CSRP3 – Cysteine and glycine rich protein 3, Sus scrofa [F6Q6A7]

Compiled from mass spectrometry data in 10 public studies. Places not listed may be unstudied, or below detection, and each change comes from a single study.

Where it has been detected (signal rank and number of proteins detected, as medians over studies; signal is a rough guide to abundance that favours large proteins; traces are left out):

• heart left ventricle [#49 of 2400 (2 studies, 41 to 57)]
• right atrium [#82 of 5200 (1 study)]
• left atrium [#85 of 5200 (1 study)]
• left ventricle [#98 of 5000 (1 study)]
• right ventricle [#110 of 5000 (1 study)]
• longissimus dorsi muscle [#130 of 5100 (1 study)]
• heart [#120 of 2400 (1 study)]
• skeletal muscle [#200 of 1900 (2 studies, 190 to 220)]
• skeletal muscle [#260 of 780 (1 study)]
• fermented sausage (Sus scrofa with Lactococcus lactis) [#520 of 1900 (1 study)]
• vocal fold [#740 of 1600 (1 study)]

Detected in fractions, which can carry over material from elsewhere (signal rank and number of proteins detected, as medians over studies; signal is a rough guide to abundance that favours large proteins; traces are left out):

• heart, extracellular matrix [#30 of 530 (1 study)]

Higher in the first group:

• skeletal muscle (tibialis cranialis) of 3.5-month-old pigs | Duchenne muscular dystrophy model (DMD exon 52 deletion) vs wild type | 2.5× (n=3)

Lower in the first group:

• longissimus dorsi muscle of small-body Lijiang pigs | 6 months vs 0 months old, small-body Lijiang pigs | 8.3× (n=3)